MATR3 Matrin 3, Bos taurus

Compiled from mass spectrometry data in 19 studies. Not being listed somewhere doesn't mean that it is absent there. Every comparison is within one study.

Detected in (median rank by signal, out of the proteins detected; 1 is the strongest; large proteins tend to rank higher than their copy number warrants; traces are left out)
• anterior pituitary — no. 120 of 3800 (1 study)
• granulosa cells — no. 140 of 4100 (1 study)
• MDBK cells — no. 190 of 3100 (1 study)
• MDBK cells (Bos taurus with Caprine alphaherpesvirus 1) — no. 190 of 3100 (1 study)
• arcuate nucleus — no. 230 of 4300 (1 study)
• rumen epithelium — no. 210 of 3000 (1 study)
• blastocyst — no. 190 of 2200 (2 studies, 160 to 220)
• testis — no. 290 of 4400 (1 study)
• kidney — no. 340 of 5200 (1 study)
• myoblasts — no. 360 of 4800 (1 study)
• peripheral blood lymphocytes — no. 230 of 1900 (1 study)
• cumulus cells — no. 280 of 2100 (1 study)
• endometrial epithelial cells — no. 290 of 1700 (1 study)
• oocytes — no. 200 of 560 (1 study)
• corpus luteum — no. 360 of 1700 (1 study)
• cerebral cortex — no. 560 of 1200 (1 study)
• embryo — no. 770 of 1700 (1 study)
• submandibular gland — no. 2200 of 3100 (1 study)

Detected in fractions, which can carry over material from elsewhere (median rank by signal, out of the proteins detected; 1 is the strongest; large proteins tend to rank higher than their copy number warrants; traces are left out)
• endometrium, decellularized extracellular matrix — no. 270 of 1900 (1 study)
• ovarian cortex, decellularized extracellular matrix — no. 440 of 1900 (1 study)
• oviduct, decellularized extracellular matrix — no. 520 of 2500 (1 study)
• ovarian medulla, decellularized extracellular matrix — no. 600 of 2200 (1 study)

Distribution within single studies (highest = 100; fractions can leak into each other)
• endometrium decellularized extracellular matrix 100, oviduct decellularized extracellular matrix 58, ovarian cortex decellularized extracellular matrix 56, ovarian medulla decellularized extracellular matrix 46

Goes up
• pools of 4 in vivo-developed embryos from Holstein donor cows; blastocyst vs 8-12 cell stage: 19-fold (n=4)

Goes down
• corpus luteum of German Fleckvieh dairy cows; estrous cycle day 3-4 vs day 1-2: 1.6-fold (n=8)

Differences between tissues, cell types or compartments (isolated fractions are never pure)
• Bos taurus decellularized extracellular matrix; endometrium vs oviduct: 1.6-fold higher (n=10)